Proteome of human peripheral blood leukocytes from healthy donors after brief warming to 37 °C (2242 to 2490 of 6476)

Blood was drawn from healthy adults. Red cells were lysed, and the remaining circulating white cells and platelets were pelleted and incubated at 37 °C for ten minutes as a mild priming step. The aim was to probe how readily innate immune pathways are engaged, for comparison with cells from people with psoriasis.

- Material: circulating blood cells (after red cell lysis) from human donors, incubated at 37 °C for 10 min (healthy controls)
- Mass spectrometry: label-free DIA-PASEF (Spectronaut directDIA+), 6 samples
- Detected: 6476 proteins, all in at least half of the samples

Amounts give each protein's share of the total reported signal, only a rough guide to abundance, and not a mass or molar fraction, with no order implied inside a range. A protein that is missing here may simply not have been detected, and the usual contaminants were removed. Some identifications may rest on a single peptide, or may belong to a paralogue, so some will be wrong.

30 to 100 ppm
Anaphase-promoting complex subunit 7 (ANAPC7); Apolipoprotein A-IV (APOA4); DCC-interacting protein 13-beta (APPL2); Tyrosine-protein kinase BTK (BTK); Calcium/calmodulin-dependent protein kinase kinase 2 (CAMKK2); Cell division cycle and apoptosis regulator protein 1 (CCAR1); Copper chaperone for superoxide dismutase (CCS); T-cell surface glycoprotein CD5 (CD5); CWF19-like protein 1 (CWF19L1); Cytochrome b-245 chaperone 1 (CYBC1); ATP-dependent RNA helicase DDX39A (DDX39A).
Decreased expression in renal and prostate cancer protein (DERPC); Diacylglycerol kinase alpha (DGKA); Docking protein 2 (DOK2); E3 ubiquitin-protein ligase DTX3L (DTX3L); Peptidyl-prolyl cis-trans isomerase FKBP1A (FKBP1A); Frataxin, mitochondrial (FXN); Galactocerebrosidase (GALC); Polypeptide N-acetylgalactosaminyltransferase 1 (GALNT1); Histidine--tRNA ligase, mitochondrial (HARS2); E3 ubiquitin-protein ligase HECTD3 (HECTD3); Immunoglobulin kappa variable 3D-11 (IGKV3D-11/IGKV3-11).
Integrin alpha-5 (ITGA5); Laminin subunit alpha-2 (LAMA2); Lysosomal acid lipase/cholesteryl ester hydrolase (LIPA); Neudesin (NENF); Nardilysin (NRDC); Nuclear pore complex protein Nup205 (NUP205); Nuclear pore complex protein Nup88 (NUP88); Opioid growth factor receptor (OGFR); Protein disulfide-isomerase A5 (PDIA5); Membrane-associated progesterone receptor component 2 (PGRMC2); 5'-3' exonuclease PLD3 (PLD3).
26S proteasome non-ATPase regulatory subunit 10 (PSMD10); 26S proteasome non-ATPase regulatory subunit 14 (PSMD14); mRNA export factor RAE1 (RAE1); Endophilin-B2 (SH3GLB2); Sialic acid-binding Ig-like lectin 14 (SIGLEC14); Mitochondrial carnitine/acylcarnitine carrier protein (SLC25A20); Mitochondrial sodium/calcium exchanger protein (SLC8B1); Serine palmitoyltransferase 1 (SPTLC1); Striatin-interacting protein 1 (STRIP1); Transcription elongation factor SPT5 (SUPT5H); Serine/threonine-protein kinase TBK1 (TBK1).
Splicing factor U2AF 35 kDa subunit (U2AF1); Zinc finger ZZ-type and EF-hand domain-containing protein 1 (ZZEF1).

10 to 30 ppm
Active breakpoint cluster region-related protein (ABR); Short/branched chain specific acyl-CoA dehydrogenase, mitochondrial (ACADSB); Golgi resident protein GCP60 (ACBD3); Acetyl-coenzyme A synthetase, cytoplasmic (ACSS2); Proteasomal ubiquitin receptor ADRM1 (ADRM1); Arf-GAP with GTPase, ANK repeat and PH domain-containing protein 2 (AGAP2); Protein argonaute-2 (AGO2); Anthrax toxin receptor 2 (ANTXR2); AP-3 complex subunit beta-1 (AP3B1); Methylthioribulose-1-phosphate dehydratase (APIP); Armadillo repeat-containing protein 8 (ARMC8); Actin-related protein 2/3 complex subunit 1A (ARPC1A); Arylsulfatase A (ARSA); Activating signal cointegrator 1 complex subunit 1 (ASCC1); Serine-protein kinase ATM (ATM); Endoplasmic reticulum transmembrane helix translocase (ATP13A1); BAG family molecular chaperone regulator 1 (BAG1); Branched-chain-amino-acid aminotransferase, mitochondrial (BCAT2); Protein BUD31 homolog (BUD31); Caspase-8 (CASP8); T-cell surface glycoprotein CD3 delta chain (CD3D); Cyclin-dependent kinase 11B (CDK11B); CDK5 regulatory subunit-associated protein 3 (CDK5RAP3); CDKN2A-interacting protein (CDKN2AIP); Cell surface hyaluronidase CEMIP2 (CEMIP2); Ceramide transfer protein (CERT1); Charged multivesicular body protein 1a (CHMP1A); H(+)/Cl(-) exchange transporter 7 (CLCN7); N-acylneuraminate cytidylyltransferase (CMAS); C-Maf-inducing protein (CMIP).
COMM domain-containing protein 1 (COMMD1); COMM domain-containing protein 7 (COMMD7); COP9 signalosome complex subunit 7a (COPS7A); COP9 signalosome complex subunit 8 (COPS8); Cold shock domain-containing protein E1 (CSDE1); Growth-regulated alpha protein (CXCL1); Diacylglycerol lipase-beta (DAGLB); Lariat debranching enzyme (DBR1); DDB1- and CUL4-associated factor 11 (DCAF11); Dynactin subunit 6 (DCTN6); DDRGK domain-containing protein 1 (DDRGK1); ATP-dependent RNA helicase DDX19A (DDX19A); Disco-interacting protein 2 homolog B (DIP2B); Dynamin-1 (DNM1); Dipeptidyl peptidase 9 (DPP9); Protein Dr1 (DR1); Dual specificity protein phosphatase 3 (DUSP3); Deoxyuridine 5'-triphosphate nucleotidohydrolase, mitochondrial (DUT); Dynein light chain roadblock-type 1 (DYNLRB1); Transmembrane 9 superfamily member (E9PSI1); Enoyl-CoA hydratase, mitochondrial (ECHS1); Enhancer of mRNA-decapping protein 4 (EDC4); Eukaryotic translation initiation factor 1 (EIF1); Eukaryotic translation initiation factor 3 subunit G (EIF3G); ELMO domain-containing protein 2 (ELMOD2); Gamma-enolase (ENO2); Erbb2 interacting protein (ERBIN); Exocyst complex component 4 (EXOC4); Exosome complex component RRP4 (EXOSC2); Constitutive coactivator of PPAR-gamma-like protein 1 (FAM120A).
Protein FAM98B (FAM98B); F-BAR domain only protein 1 (FCHO1); Fibroleukin (FGL2); GTPase-activating protein and VPS9 domain-containing protein 1 (GAPVD1); Lysosomal acid glucosylceramidase (GBA1); Glutaryl-CoA dehydrogenase, mitochondrial (GCDH); Stalled ribosome sensor GCN1 (GCN1); Ganglioside-induced differentiation-associated protein 2 (GDAP2); GTPase IMAP family member 1 (GIMAP1); ARF GTPase-activating protein GIT1 (GIT1); Golgi apparatus protein 1 (GLG1); Guanine nucleotide-binding protein subunit alpha-15 (GNA15); Granulysin (GNLY); Glycerophosphocholine phosphodiesterase GPCPD1 (GPCPD1); Glycerol-3-phosphate dehydrogenase 1-like protein (GPD1L); GRB2-related adapter protein 2 (GRAP2); GRIP1-associated protein 1 (GRIPAP1); Eukaryotic peptide chain release factor GTP-binding subunit ERF3A (GSPT1); General transcription factor II-I (GTF2I); GTP-binding protein 2 (GTPBP2); Haloacid dehalogenase-like hydrolase domain-containing protein 2 (HDHD2); 3-hydroxyisobutyrate dehydrogenase, mitochondrial (HIBADH); Hexokinase-2 (HK2); Heme oxygenase 2 (HMOX2); Heterogeneous nuclear ribonucleoprotein A0 (HNRNPA0); Heterogeneous nuclear ribonucleoprotein L-like (HNRNPLL); Inducible T-cell costimulator (ICOS); Immunoglobulin-binding protein 1 (IGBP1); Immunoglobulin heavy constant alpha 2 (A2m marker) (IGHA2); Immunoglobulin kappa variable 3-15 (IGKV3-15).
Inhibitor of nuclear factor kappa-B kinase subunit beta (IKBKB); Integrin alpha-2 (ITGA2); Protein IWS1 homolog (IWS1); Kelch repeat and BTB domain-containing protein 11 (KBTBD11); Kynurenine--oxoglutarate transaminase 3 (KYAT3); Tyrosine-protein kinase Lck (LCK); Leukocyte immunoglobulin-like receptor subfamily B member 1 (LILRB1); Serine/threonine-protein kinase LMTK2 (LMTK2); Lysophosphatidylcholine acyltransferase 1 (LPCAT1); Leupaxin (LPXN); Mitogen-activated protein kinase kinase kinase 3 (MAP3K3); Mediator of RNA polymerase II transcription subunit 18 (MED18); Microsomal glutathione S-transferase 1 (MGST1); MOB kinase activator 2 (MOB2); Methionine-R-sulfoxide reductase B3 (MSRB3); 5-formyltetrahydrofolate cyclo-ligase (MTHFS); Myotubularin (MTM1); Unconventional myosin-Va (MYO5A); NADH dehydrogenase [ubiquinone] 1 alpha subcomplex subunit 7 (NDUFA7); Acyl carrier protein, mitochondrial (NDUFAB1); NADH dehydrogenase [ubiquinone] iron-sulfur protein 5 (NDUFS5); NLR family CARD domain-containing protein 3 (NLRC3); NLR family member X1 (NLRX1); Nucleoside diphosphate kinase A (NME1); Nucleolar complex protein 3 homolog (NOC3L); Neuroplastin (NPTN); GTPase NRas (NRAS); 5'(3')-deoxyribonucleotidase, cytosolic type (NT5C); U8 snoRNA-decapping enzyme (NUDT16); Nuclear pore complex protein Nup50 (NUP50).
2'-5'-oligoadenylate synthase 2 (OAS2); OCIA domain-containing protein 1 (OCIAD1); Proteasomal ATPase-associated factor 1 (PAAF1); Protein mono-ADP-ribosyltransferase PARP10 (PARP10); Pre-B-cell leukemia transcription factor-interacting protein 1 (PBXIP1); Prenylcysteine oxidase 1-like (PCYOX1L); Choline-phosphate cytidylyltransferase A (PCYT1A); 3-phosphoinositide-dependent protein kinase 1 (PDPK1); Sister chromatid cohesion protein PDS5 homolog A (PDS5A); Chronophin (PDXP); Phosphorylase b kinase gamma catalytic chain, liver/testis isoform (PHKG2); Presequence protease, mitochondrial (PITRM1); Phospholipase A-2-activating protein (PLAA); Urokinase plasminogen activator surface receptor (PLAUR); Pleckstrin homology domain-containing family A member 2 (PLEKHA2); Mitochondrial-processing peptidase subunit beta (PMPCB); Pinin (PNN); GDP-fucose protein O-fucosyltransferase 1 (POFUT1); Protein phosphatase 1G (PPM1G); Bone marrow proteoglycan (PRG2); Protein arginine N-methyltransferase 5 (PRMT5); Protein prune homolog 2 (PRUNE2); Receptor-type tyrosine-protein phosphatase alpha (PTPRA); Ras-related protein Rab-19 (RAB19); Ras-related protein Rab-30 (RAB30); Ras-related protein Rab-37 (RAB37); Rab3 GTPase-activating protein catalytic subunit (RAB3GAP1); Ras-related protein Rab-8A (RAB8A); Ras-related protein Rap-2b (RAP2B); RNA-binding protein 10 (RBM10).
Splicing factor 45 (RBM17); RNA-binding protein 3 (RBM3); Regulator of microtubule dynamics protein 1 (RMDN1); Regulator of microtubule dynamics protein 3 (RMDN3); Large ribosomal subunit protein eL32 (RPL32); Regulatory-associated protein of mTOR (RPTOR); RNA transcription, translation and transport factor protein (RTRAF); U4/U6.U5 tri-snRNP-associated protein 1 (SART1); Lysosome membrane protein 2 (SCARB2); SCY1-like protein 2 (SCYL2); Selenoprotein F (SELENOF); Splicing factor 3A subunit 3 (SF3A3); Splicing factor 3B subunit 5 (SF3B5); Sphingosine-1-phosphate lyase 1 (SGPL1); SH3 domain-binding glutamic acid-rich-like protein 2 (SH3BGRL2); Mitochondrial 2-oxoglutarate/malate carrier protein (SLC25A11); Electrogenic aspartate/glutamate antiporter SLC25A12, mitochondrial (SLC25A12); Solute carrier family 67 member A1 (SLC67A1); Protein SLFN14 (SLFN14); Schlafen family member 5 (SLFN5); SWI/SNF-related matrix-associated actin-dependent regulator of chromatin subfamily D member 2 (SMARCD2); SWI/SNF-related matrix-associated actin-dependent regulator of chromatin subfamily E member 1 (SMARCE1); Beta-1-syntrophin (SNTB1); Sorting nexin-17 (SNX17); Signal peptidase complex subunit 2 (SPCS2); Signal recognition particle subunit SRP72 (SRP72); SRSF protein kinase 1 (SRPK1); SRSF protein kinase 2 (SRPK2); Serine/arginine repetitive matrix protein 2 (SRRM2); Signal transducing adapter molecule 1 (STAM).
Signal transducer and activator of transcription 6 (STAT6); Syntaxin-binding protein 5 (STXBP5); TGF-beta-activated kinase 1 and MAP3K7-binding protein 1 (TAB1); Threonine--tRNA ligase 2, cytoplasmic (TARS3); Tubulin-specific chaperone C (TBCC); Transcription factor EB (TFEB); Nucleolysin TIAR (TIAL1); Transmembrane 9 superfamily member 3 (TM9SF3); Transmembrane 9 superfamily member 4 (TM9SF4); Thiol methyltransferase 1A (TMT1A); TOM1-like protein 2 (TOM1L2); Thiamine pyrophosphokinase 1 (TPK1); Trafficking protein particle complex subunit 9 (TRAPPC9); Alpha-tocopherol transfer protein-like (TTPAL); U2 snRNP-associated SURP motif-containing protein (U2SURP); Ubiquitin-protein ligase E3C (UBE3C); Protein unc-119 homolog A (UNC119); Uroporphyrinogen decarboxylase (UROD); Ubiquitin carboxyl-terminal hydrolase 24 (USP24); Versican core protein (VCAN); WASH complex subunit 2A (WASHC2A); DNA repair protein XRCC1 (XRCC1); 5'-3' exoribonuclease 2 (XRN2).